**Arabidopsis thaliana At3g62820 (Plant invertase/pectin methylesterase inhibitor superfamily protein)**

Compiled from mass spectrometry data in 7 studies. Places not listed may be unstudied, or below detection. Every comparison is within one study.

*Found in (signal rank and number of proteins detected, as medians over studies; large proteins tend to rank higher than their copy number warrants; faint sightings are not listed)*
• shoot — no. 2600 of 6100 (2 studies, 2100 to 3200)
• seedling — no. 4100 of 6100 (1 study)

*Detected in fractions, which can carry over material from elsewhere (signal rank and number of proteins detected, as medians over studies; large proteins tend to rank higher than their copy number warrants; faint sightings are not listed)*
• rosette, apoplast — no. 130 of 820 (1 study)

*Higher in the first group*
• snap33-1 mutant vs wild type — 12-day-old Arabidopsis thaliana seedlings — 1.8-fold (n=3)

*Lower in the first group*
• pNHP1 line vs wild type — leaves of 28-day-old Arabidopsis thaliana plants — 1.7-fold (n=3)
• pNHP2 line vs wild type — leaves of 28-day-old Arabidopsis thaliana plants — 1.9-fold (n=3)
• cold acclimation vs non-acclimated — apoplastic cell wall-associated proteins extracted with CaCl2 from rosettes of Arabidopsis thaliana accession Col-0 — 1.7-fold (n=4)
• cold acclimation vs non-acclimated — apoplastic cell wall-associated proteins extracted with CaCl2 from rosettes of Arabidopsis thaliana accession N14 — 2.2-fold (n=4)
• nitrogen starvation vs control with nitrogen, in atg5 knockout — Arabidopsis thaliana plants — quantified only in atg5 control (n=4)
• nitrogen starvation vs control with nitrogen, in atg7 knockout — Arabidopsis thaliana plants — quantified only in atg7 control (n=4)
• nitrogen starvation vs control with nitrogen, in atg8 nine-gene mutant — Arabidopsis thaliana plants — quantified only in atg8 control (n=4)